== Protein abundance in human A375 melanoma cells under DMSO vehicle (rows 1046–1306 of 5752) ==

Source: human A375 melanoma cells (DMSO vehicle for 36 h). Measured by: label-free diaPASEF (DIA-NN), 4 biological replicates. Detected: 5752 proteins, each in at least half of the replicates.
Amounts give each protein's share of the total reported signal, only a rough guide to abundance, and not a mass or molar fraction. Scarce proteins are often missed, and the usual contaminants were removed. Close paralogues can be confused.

symbol,name,abundance (ppm)
CCDC124,Coiled-coil domain-containing protein 124,180
RPS6KA3,Ribosomal protein S6 kinase alpha-3,180
CTSD,Cathepsin D,180
TSR1,Pre-rRNA-processing protein TSR1 homolog,180
DIS3,Exosome complex exonuclease RRP44,180
HNRNPUL1,Heterogeneous nuclear ribonucleoprotein U-like protein 1,180
DBNL,Drebrin-like protein,180
UCHL3,Ubiquitin carboxyl-terminal hydrolase isozyme L3,180
NUTF2,Nuclear transport factor 2,180
RTCB,RNA-splicing ligase RtcB homolog,180
SH3GL1,Endophilin-A2,180
MRPL28,Large ribosomal subunit protein bL28m,180
ELOB,Elongin-B,180
RAB5A,Ras-related protein Rab-5A,180
BCLAF1,Bcl-2-associated transcription factor 1,180
AKAP12,A-kinase anchor protein 12,180
NAP1L4,Nucleosome assembly protein 1-like 4,180
FASTKD2,"FAST kinase domain-containing protein 2, mitochondrial",180
XPO5,Exportin-5,180
GRWD1,Glutamate-rich WD repeat-containing protein 1,180
PRKAR2A,cAMP-dependent protein kinase type II-alpha regulatory subunit,180
HEATR1,HEAT repeat-containing protein 1,180
HMGA2,High mobility group protein HMGI-C,180
RDX,Radixin,180
UTP15,U3 small nucleolar RNA-associated protein 15 homolog,180
UBXN1,UBX domain-containing protein 1,180
RPRD1B,Regulation of nuclear pre-mRNA domain-containing protein 1B,180
RANGAP1,Ran GTPase-activating protein 1,180
MRPS34,Small ribosomal subunit protein mS34,180
GPX1,Glutathione peroxidase 1,180
VAMP2,Vesicle-associated membrane protein 2,180
ACTR1A,Alpha-centractin,180
LUC7L3,Luc7-like protein 3,180
NAMPT,Nicotinamide phosphoribosyltransferase,180
NAE1,NEDD8-activating enzyme E1 regulatory subunit,180
ENSA,Alpha-endosulfine,180
NOP16,Nucleolar protein 16,180
TMEM70,"Transmembrane protein 70, mitochondrial",180
CTNND1,Catenin delta-1,180
RPF2,Ribosome production factor 2 homolog,180
AARS2,"Alanine--tRNA ligase, mitochondrial",180
ACTR1B,Beta-centractin,180
FAM98B,Protein FAM98B,180
CAPS,Calcyphosin,180
DLAT,"Dihydrolipoyllysine-residue acetyltransferase component of pyruvate dehydrogenase complex, mitochondrial",180
NSF,Vesicle-fusing ATPase,180
IPO4,Importin-4,180
ZNRD2,Protein ZNRD2,180
CSDE1,Cold shock domain-containing protein E1,180
BAX,Apoptosis regulator BAX,180
PRPS2,Ribose-phosphate pyrophosphokinase 2,170
NSDHL,"Sterol-4-alpha-carboxylate 3-dehydrogenase, decarboxylating",170
TOR1AIP1,Torsin-1A-interacting protein 1,170
VBP1,Prefoldin subunit 3,170
ACY1,Aminoacylase-1,170
MLEC,Malectin,170
AIMP2,Aminoacyl tRNA synthase complex-interacting multifunctional protein 2,170
HMOX2,Heme oxygenase 2,170
GYG1,Glycogenin-1,170
DNAJC7,DnaJ homolog subfamily C member 7,170
COASY,Bifunctional coenzyme A synthase,170
MRPL40,Large ribosomal subunit protein mL40,170
BZW1,eIF5-mimic protein 2,170
TCEA1,Transcription elongation factor A protein 1,170
RPL38,Large ribosomal subunit protein eL38,170
CCAR2,Cell cycle and apoptosis regulator protein 2,170
SERPINA3,Alpha-1-antichymotrypsin,170
LSM12,Protein LSM12,170
IDH3A,"Isocitrate dehydrogenase [NAD] subunit alpha, mitochondrial",170
SLIRP,"SRA stem-loop-interacting RNA-binding protein, mitochondrial",170
DPYSL2,Dihydropyrimidinase-related protein 2,170
DCPS,m7GpppX diphosphatase,170
SMU1,WD40 repeat-containing protein SMU1,170
PPIH,Peptidyl-prolyl cis-trans isomerase H,170
CDC5L,Cell division cycle 5-like protein,170
ACIN1,Apoptotic chromatin condensation inducer in the nucleus,170
EIF2AK2,"Interferon-induced, double-stranded RNA-activated protein kinase",170
ABCF2,ATP-binding cassette sub-family F member 2,170
SMC1A,Structural maintenance of chromosomes protein 1A,170
DFFA,DNA fragmentation factor subunit alpha,170
COPS7B,COP9 signalosome complex subunit 7b,170
UTP14A,U3 small nucleolar RNA-associated protein 14 homolog A,170
MTHFD2,"Bifunctional methylenetetrahydrofolate dehydrogenase/cyclohydrolase, mitochondrial",170
ADH5,Alcohol dehydrogenase class-3,170
OBSL1,Obscurin-like protein 1,170
PDCD5,Programmed cell death protein 5,170
ATXN2L,Ataxin-2-like protein,170
BTF3L4,Transcription factor BTF3 homolog 4,170
LMAN2,Vesicular integral-membrane protein VIP36,170
TRIM47,E3 ubiquitin-protein ligase TRIM47,170
CAVIN1,Caveolae-associated protein 1,170
UCK2,Uridine-cytidine kinase 2,170
SEPTIN11,Septin-11,170
POP1,Ribonucleases P/MRP protein subunit POP1,170
RHOA,Transforming protein RhoA,170
PRRX1,Paired mesoderm homeobox protein 1,170
HLA-A,"HLA class I histocompatibility antigen, A alpha chain",170
PSMA4,Proteasome subunit alpha type-4,170
HDLBP,Vigilin,170
GNPNAT1,Glucosamine 6-phosphate N-acetyltransferase,170
PMPCB,Mitochondrial-processing peptidase subunit beta,170
ALDH3A2,Aldehyde dehydrogenase family 3 member A2,170
ARL6IP5,PRA1 family protein 3,170
BTF3,Transcription factor BTF3,170
PPID,Peptidyl-prolyl cis-trans isomerase D,170
TMED2,Transmembrane emp24 domain-containing protein 2,170
HMGB3,High mobility group protein B3,170
PXN,Paxillin,170
OXSR1,Serine/threonine-protein kinase OSR1,170
AGFG1,Arf-GAP domain and FG repeat-containing protein 1,170
CSTF3,Cleavage stimulation factor subunit 3,170
MACF1,Microtubule actin crosslinking factor 1,170
CCDC86,Coiled-coil domain-containing protein 86,170
TRA2A,Transformer-2 protein homolog alpha,170
CEBPZ,CCAAT/enhancer-binding protein zeta,170
OGDH,2-oxoglutarate dehydrogenase complex component E1,170
SAMM50,Sorting and assembly machinery component 50 homolog,160
RPL34,Large ribosomal subunit protein eL34,160
ARHGEF1,Rho guanine nucleotide exchange factor 1,160
BUD31,Protein BUD31 homolog,160
CD74,HLA class II histocompatibility antigen gamma chain,160
BCAT1,"Branched-chain-amino-acid aminotransferase, cytosolic",160
SF3A3,Splicing factor 3A subunit 3,160
DDX42,ATP-dependent RNA helicase DDX42,160
XPNPEP3,Xaa-Pro aminopeptidase 3,160
NOL6,Nucleolar protein 6,160
CHTOP,Chromatin target of PRMT1 protein,160
ABCF1,ATP-binding cassette sub-family F member 1,160
MRI1,Methylthioribose-1-phosphate isomerase,160
NIT2,Omega-amidase NIT2,160
OLA1,Obg-like ATPase 1,160
AK1,Adenylate kinase isoenzyme 1,160
LAMB1,Laminin subunit beta-1,160
NPM3,Nucleoplasmin-3,160
DBN1,Drebrin,160
TRMT10C,tRNA methyltransferase 10 homolog C,160
APEH,Acylamino-acid-releasing enzyme,160
CDV3,Protein CDV3 homolog,160
TPR,Nucleoprotein TPR,160
SSR1,Translocon-associated protein subunit alpha,160
SF3A2,Splicing factor 3A subunit 2,160
CPSF6,Cleavage and polyadenylation specificity factor subunit 6,160
IGF2BP3,Insulin-like growth factor 2 mRNA-binding protein 3,160
NUMA1,Nuclear mitotic apparatus protein 1,160
RHEB,GTP-binding protein Rheb,160
COPS3,COP9 signalosome complex subunit 3,160
TRIM25,E3 ubiquitin/ISG15 ligase TRIM25,160
GFPT1,Glutamine--fructose-6-phosphate aminotransferase [isomerizing] 1,160
GNE,Bifunctional UDP-N-acetylglucosamine 2-epimerase/N-acetylmannosamine kinase,160
ESYT2,Extended synaptotagmin-2,160
RPS26,Small ribosomal subunit protein eS26,160
MTREX,Exosome RNA helicase MTR4,160
XPOT,Exportin-T,160
ACO2,"Aconitate hydratase, mitochondrial",160
NTMT1,N-terminal Xaa-Pro-Lys N-methyltransferase 1,160
CAPN2,Calpain-2 catalytic subunit,160
SAFB2,Scaffold attachment factor B2,160
CBFB,Core-binding factor subunit beta,160
MTCH2,Mitochondrial carrier homolog 2,160
CHP1,Calcineurin B homologous protein 1,160
RPL37A,Large ribosomal subunit protein eL43,160
SKIC3,Superkiller complex protein 3,160
NUP62,Nuclear pore glycoprotein p62,160
WDR3,WD repeat-containing protein 3,160
SRRT,Serrate RNA effector molecule homolog,160
IMP3,U3 small nucleolar ribonucleoprotein protein IMP3,160
NCBP1,Nuclear cap-binding protein subunit 1,160
COPZ1,Coatomer subunit zeta-1,160
DCK,Deoxycytidine kinase,160
PIK3CA,"Phosphatidylinositol 4,5-bisphosphate 3-kinase catalytic subunit alpha isoform",160
FAF1,FAS-associated factor 1,160
UPF1,Regulator of nonsense transcripts 1,160
TSFM,"Elongation factor Ts, mitochondrial",160
PPP2R2A,Serine/threonine-protein phosphatase 2A 55 kDa regulatory subunit B alpha isoform,160
CAB39,Calcium-binding protein 39,160
MRPS7,Small ribosomal subunit protein uS7m,160
GSTK1,Glutathione S-transferase kappa 1,160
SNRNP40,U5 small nuclear ribonucleoprotein 40 kDa protein,160
GFM1,"Elongation factor G, mitochondrial",150
SRP54,Signal recognition particle subunit SRP54,150
VPS26A,Vacuolar protein sorting-associated protein 26A,150
STRBP,Spermatid perinuclear RNA-binding protein,150
DNMT1,DNA (cytosine-5)-methyltransferase 1,150
CALB2,Calretinin,150
AP1M1,AP-1 complex subunit mu-1,150
SGTA,Small glutamine-rich tetratricopeptide repeat-containing protein alpha,150
PARN,Poly(A)-specific ribonuclease PARN,150
TPM1,Tropomyosin alpha-1 chain,150
ENY2,Transcription and mRNA export factor ENY2,150
NAA50,N-alpha-acetyltransferase 50,150
LAP3,Cytosol aminopeptidase,150
MESD,LRP chaperone MESD,150
CHMP5,Charged multivesicular body protein 5,150
CISD2,CDGSH iron-sulfur domain-containing protein 2,150
BYSL,Bystin,150
NPLOC4,Nuclear protein localization protein 4 homolog,150
GRHPR,Glyoxylate reductase/hydroxypyruvate reductase,150
MYCBP,c-Myc-binding protein,150
NCAPD2,Condensin complex subunit 1,150
RFC5,Replication factor C subunit 5,150
PPA2,"Inorganic pyrophosphatase 2, mitochondrial",150
SUPT5H,Transcription elongation factor SPT5,150
AGPS,"Alkyldihydroxyacetonephosphate synthase, peroxisomal",150
PIK3R4,Phosphoinositide 3-kinase regulatory subunit 4,150
EMD,Emerin,150
POFUT1,GDP-fucose protein O-fucosyltransferase 1,150
PALS2,Protein PALS2,150
TBC1D5,TBC1 domain family member 5,150
PBK,Lymphokine-activated killer T-cell-originated protein kinase,150
RECQL,ATP-dependent DNA helicase Q1,150
U2SURP,U2 snRNP-associated SURP motif-containing protein,150
PWP2,Periodic tryptophan protein 2 homolog,150
TSN,Translin,150
UTP20,Small subunit processome component 20 homolog,150
EHD1,EH domain-containing protein 1,150
TRIP13,Pachytene checkpoint protein 2 homolog,150
UTP3,Something about silencing protein 10,150
MYO1C,Unconventional myosin-Ic,150
ECI1,"Enoyl-CoA delta isomerase 1, mitochondrial",150
SEC61A1,SEC61 translocon subunit alpha 1,150
PPME1,Protein phosphatase methylesterase 1,150
UTP4,U3 small nucleolar RNA-associated protein 4 homolog,150
UBE2R2,Ubiquitin-conjugating enzyme E2 R2,150
METAP2,Methionine aminopeptidase 2,150
DIAPH1,Protein diaphanous homolog 1,150
HDAC2,Histone deacetylase 2,150
PPT1,Palmitoyl-protein thioesterase 1,150
RPL7L1,Ribosomal protein uL30-like,150
OGFR,Opioid growth factor receptor,150
AP2B1,AP-2 complex subunit beta,150
NCAPH,Condensin complex subunit 2,150
FKBP8,Peptidyl-prolyl cis-trans isomerase FKBP8,150
PDCD11,Protein RRP5 homolog,150
CORO1B,Coronin-1B,150
GALE,UDP-glucose 4-epimerase,150
ADSL,Adenylosuccinate lyase,150
ARL1,ADP-ribosylation factor-like protein 1,150
CUL3,Cullin-3,150
MAPK1,Mitogen-activated protein kinase 1,150
STK24,Serine/threonine-protein kinase 24,150
FXR2,FMR1 autosomal homolog 2,150
EIF2A,Eukaryotic translation initiation factor 2A,150
SNX5,Sorting nexin-5,150
FIP1L1,Pre-mRNA 3'-end-processing factor FIP1,150
U2AF1,Splicing factor U2AF 35 kDa subunit,150
UMPS,Uridine 5'-monophosphate synthase,150
CSNK2B,Casein kinase II subunit beta,150
BZW2,eIF5-mimic protein 1,150
UGGT1,UDP-glucose:glycoprotein glucosyltransferase 1,150
SRSF11,Serine/arginine-rich splicing factor 11,140
SFSWAP,"Splicing factor, suppressor of white-apricot homolog",140
CLINT1,Clathrin interactor 1,140
TPD52,Tumor protein D52,140
HYPK,Huntingtin-interacting protein K,140
PMM2,Phosphomannomutase 2,140
SRRM1,Serine/arginine repetitive matrix protein 1,140
CORO1C,Coronin-1C,140
DHX36,ATP-dependent DNA/RNA helicase DHX36,140
ATG3,Ubiquitin-like-conjugating enzyme ATG3,140
SUCLG1,"Succinate--CoA ligase [ADP/GDP-forming] subunit alpha, mitochondrial",140
SAP18,Histone deacetylase complex subunit SAP18,140